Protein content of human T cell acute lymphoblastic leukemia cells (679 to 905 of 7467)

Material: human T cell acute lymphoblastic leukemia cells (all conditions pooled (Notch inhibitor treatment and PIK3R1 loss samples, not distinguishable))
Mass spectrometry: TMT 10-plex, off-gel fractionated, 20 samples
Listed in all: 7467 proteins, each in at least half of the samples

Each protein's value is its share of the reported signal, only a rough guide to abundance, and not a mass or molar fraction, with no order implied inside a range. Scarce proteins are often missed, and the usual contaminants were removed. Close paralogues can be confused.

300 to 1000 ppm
gene name,description
BRD4,Bromodomain-containing protein 4
CALM3,Calmodulin-3
CDC73,Parafibromin
DDX18,ATP-dependent RNA helicase DDX18
DHX30,RNA helicase
EIF3F,Eukaryotic translation initiation factor 3 subunit F
EPB41,Protein 4.1
GLRX5,"Glutaredoxin-related protein 5, mitochondrial"
HDAC2,Histone deacetylase 2
IDH3A,"Isocitrate dehydrogenase [NAD] subunit alpha, mitochondrial"
IGF2R,Cation-independent mannose-6-phosphate receptor
LARP1,La-related protein 1
MYO1G,Unconventional myosin-Ig
NOP2,28S rRNA (cytosine(4447)-C(5))-methyltransferase
NOP56,Nucleolar protein 56
NSF,Vesicle-fusing ATPase
NSUN2,RNA cytosine C(5)-methyltransferase NSUN2
OPA1,"Dynamin-like GTPase OPA1, mitochondrial"
PCNP,PEST proteolytic signal-containing nuclear protein
PDHB,"Pyruvate dehydrogenase E1 component subunit beta, mitochondrial"
PFDN1,Prefoldin subunit 1
PPID,Peptidyl-prolyl cis-trans isomerase D
PPIH,Peptidyl-prolyl cis-trans isomerase
PRPS1,Ribose-phosphate pyrophosphokinase 1
PSMC2,26S proteasome regulatory subunit 7
RANGAP1,Ran GTPase-activating protein 1
RPA2,Replication protein A 32 kDa subunit
RPL27A,Large ribosomal subunit protein uL15
SART3,"Spliceosome associated factor 3, U4/U6 recycling protein"
SEPTIN9,Septin-9
SKP1,S-phase kinase-associated protein 1
SNRPA1,U2 small nuclear ribonucleoprotein A'
SRP54,Signal recognition particle subunit SRP54
SRSF7,Serine/arginine-rich splicing factor 7
SUMO1,Small ubiquitin-related modifier 1
TBCA,Tubulin-specific chaperone A
U2AF1,Splicing factor U2AF 35 kDa subunit
UBE2M,NEDD8-conjugating enzyme Ubc12
USP14,Ubiquitin carboxyl-terminal hydrolase 14

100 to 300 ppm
gene name,protein
ACO1,Cytoplasmic aconitate hydratase
AIP,AH receptor-interacting protein
ALDH7A1,Alpha-aminoadipic semialdehyde dehydrogenase
ANKEF1,Ankyrin repeat and EF-hand domain-containing protein 1
ANKLE2,Ankyrin repeat and LEM domain-containing protein 2
ANKRD17,Ankyrin repeat domain-containing protein 17
ANP32E,Acidic leucine-rich nuclear phosphoprotein 32 family member E
AP2M1,AP-2 complex subunit mu
ARF1,ADP-ribosylation factor 1
ARHGDIA,Rho GDP-dissociation inhibitor 1
ARHGEF6,Rho guanine nucleotide exchange factor 6
ATAD2,ATPase family AAA domain-containing protein 2
ATP1A1,Sodium/potassium-transporting ATPase subunit alpha-1
ATP5PB,"ATP synthase peripheral stalk subunit b, mitochondrial"
ATXN10,Ataxin-10
BOLA2,BolA-like protein 2
BUB3,Mitotic checkpoint protein BUB3
C19orf53,Leydig cell tumor 10 kDa protein homolog
CAMLG,Guided entry of tail-anchored proteins factor CAMLG
CAPZA1,F-actin-capping protein subunit alpha-1
CASKIN2,Caskin-2
CCAR1,Cell division cycle and apoptosis regulator protein 1
CD47,Leukocyte surface antigen CD47
CDC42,Cell division control protein 42 homolog
CDC5L,Cell division cycle 5-like protein
CDK11B,Cyclin-dependent kinase 11B
CIAPIN1,Anamorsin
CLIC4,Chloride intracellular channel protein 4
CLINT1,Clathrin interactor 1
CMPK1,UMP-CMP kinase
CNOT1,CCR4-NOT transcription complex subunit 1
CORO1A,Coronin-1A
CSRP1,Cysteine and glycine-rich protein 1
CTR9,RNA polymerase-associated protein CTR9 homolog
CTSD,Cathepsin D
CUL4B,Cullin-4B
CYCS,Cytochrome c
DDOST,Dolichyl-diphosphooligosaccharide--protein glycosyltransferase 48 kDa subunit
DDX27,Probable ATP-dependent RNA helicase DDX27
DECR1,"2,4-dienoyl-CoA reductase [(3E)-enoyl-CoA-producing], mitochondrial"
DLAT,"Dihydrolipoyllysine-residue acetyltransferase component of pyruvate dehydrogenase complex, mitochondrial"
DNAJC9,DnaJ homolog subfamily C member 9
DUT,"Deoxyuridine 5'-triphosphate nucleotidohydrolase, mitochondrial"
DYNC1LI1,Cytoplasmic dynein 1 light intermediate chain 1
ECH1,"Delta(3,5)-Delta(2,4)-dienoyl-CoA isomerase, mitochondrial"
EDC4,Enhancer of mRNA-decapping protein 4
EIF2S2,Eukaryotic translation initiation factor 2 subunit 2
EIF2S3,Eukaryotic translation initiation factor 2 subunit 3
EIF3L,Eukaryotic translation initiation factor 3 subunit L
EIF4E,Eukaryotic translation initiation factor 4E
EIF4H,Eukaryotic translation initiation factor 4H
ELOB,Elongin-B
ENSA,Alpha-endosulfine
EXOSC10,Exosome complex component 10
FDPS,Farnesyl pyrophosphate synthase
FERMT3,Fermitin family homolog 3
FTH1,Ferritin heavy chain
FTSJ3,pre-rRNA 2'-O-ribose RNA methyltransferase FTSJ3
FXR1,RNA-binding protein FXR1
GALNT2,Polypeptide N-acetylgalactosaminyltransferase 2
GFPT1,Glutamine--fructose-6-phosphate aminotransferase [isomerizing] 1
GNB2,Guanine nucleotide-binding protein G(I)/G(S)/G(T) subunit beta-2
GOLGB1,Golgin subfamily B member 1
GOT1,"Aspartate aminotransferase, cytoplasmic"
GRSF1,G-rich sequence factor 1
GSR,"Glutathione reductase, mitochondrial"
GSS,Glutathione synthetase
H3BNC9,40S ribosomal protein S17
HELLS,Lymphoid-specific helicase
HLA-A,"HLA class I histocompatibility antigen, A alpha chain"
HMGB3,High mobility group protein B3
IK,Protein Red
INPP5D,"Phosphatidylinositol 3,4,5-trisphosphate 5-phosphatase 1"
ITPR2,"Inositol 1,4,5-trisphosphate-gated calcium channel ITPR2"
KIF2A,Kinesin-like protein KIF2A
KPNA2,Importin subunit alpha-1
LAMP2,Lysosome-associated membrane glycoprotein 2
LIG1,DNA ligase 1
LRBA,Lipopolysaccharide-responsive and beige-like anchor protein
MAGED2,Melanoma-associated antigen D2
MBD3,Methyl-CpG-binding domain protein 3
ME2,"NAD-dependent malic enzyme, mitochondrial"
MIA3,Transport and Golgi organization protein 1 homolog
MLEC,Malectin
MOB1B,MOB kinase activator 1B
MPP1,55 kDa erythrocyte membrane protein
MRPL1,Large ribosomal subunit protein uL1m
MST4,Serine/threonine-protein kinase 26
NAA50,N-alpha-acetyltransferase 50
NAPA,Alpha-soluble NSF attachment protein
NAT10,RNA cytidine acetyltransferase
NIPSNAP1,Protein NipSnap homolog 1
NKRF,NF-kappa-B-repressing factor
NUDT5,ADP-sugar pyrophosphatase
NUP210,Nuclear pore membrane glycoprotein 210
NUP50,Nuclear pore complex protein Nup50
NUP98,Nuclear pore complex protein Nup98-Nup96
OXSR1,Serine/threonine-protein kinase OSR1
PABPN1,Polyadenylate-binding protein 2
PAFAH1B1,Platelet-activating factor acetylhydrolase IB subunit beta
PAPSS1,Bifunctional 3'-phosphoadenosine 5'-phosphosulfate synthase 1
PDCD11,Protein RRP5 homolog
PDCD5,Programmed cell death protein 5
PFKL,"ATP-dependent 6-phosphofructokinase, liver type"
PIN4,Peptidyl-prolyl cis-trans isomerase NIMA-interacting 4
PITPNB,Phosphatidylinositol transfer protein beta isoform
PLAA,Phospholipase A-2-activating protein
PNP,Purine nucleoside phosphorylase
PPIE,Peptidyl-prolyl cis-trans isomerase E
PPP1R12A,Protein phosphatase 1 regulatory subunit 12A
PPP2R2A,Serine/threonine-protein phosphatase 2A 55 kDa regulatory subunit B alpha isoform
PRDX3,"Thioredoxin-dependent peroxide reductase, mitochondrial"
PRPF31,U4/U6 small nuclear ribonucleoprotein Prp31
PSMD14,26S proteasome non-ATPase regulatory subunit 14
PSMD3,26S proteasome non-ATPase regulatory subunit 3
PSMD7,26S proteasome non-ATPase regulatory subunit 7
PSPC1,Paraspeckle component 1
PUM3,Pumilio homolog 3
RAB14,Ras-related protein Rab-14
RAB1B,Ras-related protein Rab-1B
RAB6A,Ras-related protein Rab-6A
RAC2,Ras-related C3 botulinum toxin substrate 2
RAD21,Double-strand-break repair protein rad21 homolog
RAE1,mRNA export factor RAE1
RB1,Retinoblastoma-associated protein
RBBP4,Histone-binding protein RBBP4
RBM28,RNA-binding protein 28
RCN1,Reticulocalbin-1
RFC2,Replication factor C subunit 2
RFC4,Replication factor C subunit 4
RIC8A,Chaperone Ric-8A
RIF1,Telomere-associated protein RIF1
RNF20,E3 ubiquitin-protein ligase BRE1A
ROCK1,Rho-associated protein kinase 1
RPL17,60S ribosomal protein L17
RPN2,Dolichyl-diphosphooligosaccharide--protein glycosyltransferase subunit 2
RPS15,Small ribosomal subunit protein uS19
RPS23,Small ribosomal subunit protein uS12
RPS5,40S ribosomal protein S5
RRM1,Ribonucleoside-diphosphate reductase large subunit
RSF1,Remodeling and spacing factor 1
RUFY1,RUN and FYVE domain-containing protein 1
SAE1,SUMO-activating enzyme subunit 1
SAR1A,Small COPII coat GTPase SAR1A
SEC23IP,SEC23-interacting protein
SEC63,Translocation protein SEC63 homolog
SET,Protein SET
SF1,Splicing factor 1
SF3A2,Splicing factor 3A subunit 2
SIN3A,Paired amphipathic helix protein Sin3a
SLC25A24,Mitochondrial adenyl nucleotide antiporter SLC25A24
SLC25A3,Solute carrier family 25 member 3
SLIRP,"SRA stem-loop-interacting RNA-binding protein, mitochondrial"
SLK,STE20-like serine/threonine-protein kinase
SLTM,SAFB-like transcription modulator
SMARCE1,SWI/SNF-related matrix-associated actin-dependent regulator of chromatin subfamily E member 1
SMS,Spermine synthase
SNRPB2,U2 small nuclear ribonucleoprotein B''
SNW1,SNW domain-containing protein 1
SNX2,Sorting nexin-2
SNX5,Sorting nexin-5
SNX6,Sorting nexin-6
SRRM2,Serine/arginine repetitive matrix protein 2
SSR3,Signal sequence receptor subunit gamma
STAT3,Signal transducer and activator of transcription 3
STAT5A,Signal transducer and activator of transcription
STOML2,"Stomatin-like protein 2, mitochondrial"
STT3B,Dolichyl-diphosphooligosaccharide--protein glycosyltransferase subunit STT3B
TBL1XR1,F-box-like/WD repeat-containing protein TBL1XR1
TFG,Protein TFG
THYN1,Thymocyte nuclear protein 1
TOR1AIP1,Torsin-1A-interacting protein 1
TPT1,Translationally-controlled tumor protein
TRIR,Telomerase RNA component interacting RNase
TWF2,Twinfilin-2
TXNRD1,"Thioredoxin reductase 1, cytoplasmic"
UBR4,E3 ubiquitin-protein ligase UBR4
UMPS,Uridine 5'-monophosphate synthase
UQCRB,Cytochrome b-c1 complex subunit 7
UQCRC2,"Cytochrome b-c1 complex subunit 2, mitochondrial"
VAT1,Synaptic vesicle membrane protein VAT-1 homolog
VPS29,Vacuolar protein sorting-associated protein 29
VPS35,Vacuolar protein sorting-associated protein 35
XRN2,5'-3' exoribonuclease 2
YWHAB,14-3-3 protein beta/alpha
YWHAH,14-3-3 protein eta
ZC3H11A,Zinc finger CCCH domain-containing protein 11A
ZC3HAV1,Zinc finger CCCH-type antiviral protein 1